**PC 18:1_20:3**

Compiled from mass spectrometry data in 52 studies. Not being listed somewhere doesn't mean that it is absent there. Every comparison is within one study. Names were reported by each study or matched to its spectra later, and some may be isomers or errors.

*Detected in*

* blood plasma (Homo sapiens) [8 studies]
* liver (Mus musculus) [6 studies]
* blood plasma (Mus musculus) [3 studies]
* A549 cells (Homo sapiens) [2 studies]
* MDA-MB-231 cells (Homo sapiens) [2 studies]
* MIA PaCa-2 cells (Homo sapiens) [2 studies]
* white adipose tissue (Mus musculus) [2 studies]
* bone marrow-derived macrophages (Mus musculus) [2 studies]
* basal ganglia (Mus musculus) [2 studies]
* cerebellum (Mus musculus) [2 studies]
* cerebral cortex (Mus musculus) [2 studies]
* hippocampus (Mus musculus) [2 studies]
* hypothalamus (Mus musculus) [2 studies]
* medulla (Mus musculus) [2 studies]
* midbrain (Mus musculus) [2 studies]
* olfactory bulb (Mus musculus) [2 studies]
* pons (Mus musculus) [2 studies]
* thalamus (Mus musculus) [2 studies]
* right ventricle (Ovis aries) [2 studies]
* skeletal muscle (Danio rerio) [1 study]
* HEK293 cells (Homo sapiens) [1 study]
* tongue (Homo sapiens) [1 study]
* dedifferentiated liposarcoma cells (Homo sapiens) [1 study]
* subcutaneous adipose tissue (Homo sapiens) [1 study]
* visceral adipose tissue (Homo sapiens) [1 study]
* blood serum (Homo sapiens) [1 study]
* bone (Homo sapiens) [1 study]
* superior frontal grey matter (Homo sapiens) [1 study]
* superior frontal white matter (Homo sapiens) [1 study]
* superior parietal grey matter (Homo sapiens) [1 study]
* superior parietal white matter (Homo sapiens) [1 study]
* A549 cells (Homo sapiens with Rickettsia parkeri) [1 study]
* umbilical cord blood plasma (Homo sapiens) [1 study]
* HCT116 spheroids (Homo sapiens) [1 study]
* HT-29 spheroids (Homo sapiens) [1 study]
* U2OS cells (Homo sapiens) [1 study]
* MCF-7 cells (Homo sapiens) [1 study]
* T-47D cells (Homo sapiens) [1 study]
* PANC-1 cells (Homo sapiens) [1 study]
* Hep3B cells (Homo sapiens) [1 study]
* RCC4 cells (Homo sapiens) [1 study]
* dorsolateral prefrontal cortex (Homo sapiens) [1 study]
* HT-1080 cells (Homo sapiens) [1 study]
* C2C12 cells (Mus musculus) [1 study]
* adrenal gland (Mus musculus) [1 study]
* testis (Mus musculus) [1 study]
* heart (Mus musculus) [1 study]
* skeletal muscle (Mus musculus) [1 study]
* skin (Mus musculus) [1 study]
* embryonic fibroblasts (Mus musculus) [1 study]
* KPC cells (Mus musculus) [1 study]
* NIH-3T3 cells (Mus musculus) [1 study]
* heart ventricle (Mus musculus) [1 study]
* CD8+ T cells (Mus musculus) [1 study]
* cultured cells (Mycoplasma mycoides) [1 study]
* white adipose tissue (Myotis lucifugus) [1 study]

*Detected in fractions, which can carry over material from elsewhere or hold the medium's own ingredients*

* skeletal muscle, mitochondria (Homo sapiens) [1 study]
* endothelial cells, extracellular vesicles (Mus musculus) [1 study]
* NIH-3T3 cells, nucleus (Mus musculus) [1 study]
* NIH-3T3 cells, membranes (Mus musculus) [1 study]
* kidney cortex, mitochondria (Rattus norvegicus) [1 study]

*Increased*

* dnPI3K transgene (homozygous) vs non-transgenic, males, in atria of approximately 20-week-old male FVB/N mice: 1.8× (n=7)
* TLR2 ligand (48 h) vs no ligand, both preloaded with acetylated LDL, in bone marrow-derived macrophages from male C57BL/6J mice: 1.5× (n=4)
* TLR3 ligand (48 h) vs no ligand, both preloaded with acetylated LDL, in bone marrow-derived macrophages from male C57BL/6J mice: 1.7× (n=4)
* TLR7 ligand (48 h) vs no ligand, both preloaded with acetylated LDL, in bone marrow-derived macrophages from male C57BL/6J mice: 1.9× (n=4)
* TLR9 ligand (48 h) vs no ligand, both preloaded with acetylated LDL, in bone marrow-derived macrophages from male C57BL/6J mice: 1.7× (n=4)
* TLR3 ligand (24 h) vs untreated, in bone marrow-derived macrophages differentiated in culture from C57BL/6J mice: 1.7× (n=4)
* chronic 10% CCl4 vs olive oil control, in liver of adult male mice: 2.7× (n=6)
* giredestrant (7 days) vs DMSO, in human MCF-7 breast cancer cells: 1.8× (n=4)
* palbociclib (200 nM, 7 days) vs DMSO, in human MCF-7 breast cancer cells: 1.7× (n=4)
* giredestrant plus palbociclib (7 days) vs DMSO, in human MCF-7 breast cancer cells: 2.9× (n=4)
* giredestrant (1 nM, 7 days) vs DMSO, in human T-47D breast cancer cells: 1.9× (n=4)
* giredestrant plus palbociclib (7 days) vs DMSO, in human T-47D breast cancer cells: 2.3× (n=4)
* Fads2 knockout vs wild type, in testis of 8-10 week old male C57BL/6J mice: 2× (n=3)

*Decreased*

* full-length NRF2 vs luciferase construct, both with doxycycline, in human A549 lung cancer cells with doxycycline-inducible NRF2 shRNA and rescue construct: 1.5× (n=4)
* acetylated LDL preload vs untreated, in bone marrow-derived macrophages from male C57BL/6J mice: 1.6× (n=4)
* TLR7 ligand (48 h) vs untreated, in bone marrow-derived macrophages from male C57BL/6J mice: 2.1× (n=4)
* TLR9 ligand (48 h) vs untreated, in bone marrow-derived macrophages from male C57BL/6J mice: 1.8× (n=4)
* TLR7 ligand (48 h) vs untreated, in bone marrow-derived macrophages differentiated in culture from C57BL/6J mice: 1.6× (n=4)
* TLR9 ligand (48 h) vs untreated, in bone marrow-derived macrophages differentiated in culture from C57BL/6J mice: 1.6× (n=4)
* TLR2 ligand (48 h) vs untreated, TRIF knockout, in bone marrow-derived macrophages from C57BL/6J mice: 1.7× (n=4)
* TLR2 ligand (48 h) vs untreated, in bone marrow-derived macrophages from C57BL/6J mice: 1.5× (n=4)
* TLR7 ligand (48 h) vs untreated, in bone marrow-derived macrophages from C57BL/6J mice: 2.1× (n=4)
* TLR9 ligand (48 h) vs untreated, in bone marrow-derived macrophages from C57BL/6J mice: 1.8× (n=4)
* TLR4 ligand vs untreated, in IFNAR knockout cells, in bone marrow-derived macrophages from C57BL/6J mice, IFNAR knockout: 1.6× (n=4)
* TLR4 ligand plus interferon-gamma vs untreated, in IFNAR knockout cells, in bone marrow-derived macrophages from C57BL/6J mice, IFNAR knockout: 2.9× (n=4)
* LPS plus IFNγ vs untreated, in bone marrow-derived macrophages from mice: 1.9× (n=4)
* phosphoethanolamine (1 day) vs control medium, in activated OT-I CD8+ T cells from mice expanded in culture: 1.6× (n=5)
* phosphoethanolamine (3 days) vs control medium, in activated OT-I CD8+ T cells from mice expanded in culture: 1.8× (n=5)
* phosphoethanolamine (5 days) vs control medium, in activated OT-I CD8+ T cells from mice expanded in culture: 1.8× (n=5)
* Scd1-defective (Scd1 ab-2J) vs wild type, in liver of 6-week-old male C57BL/6J mice: 5.4× (n=5)
* Zeb1 stable knockdown vs shCtrl control, in human MDA-MB-231 breast cancer cells: 1.6× (n=9)
* Scd1-defective (Scd1 ab-2J) vs wild type, in hind leg skeletal muscle of 6-week-old male C57BL/6J mice: 2.6× (n=5)
* Scd1-defective (Scd1 ab-2J) vs wild type, in skin of 6-week-old male C57BL/6J mice: 1.9× (n=5)
* Scd1-defective (Scd1 ab-2J) vs wild type, in white abdominal fat of 6-week-old male C57BL/6J mice: 7.1× (n=5)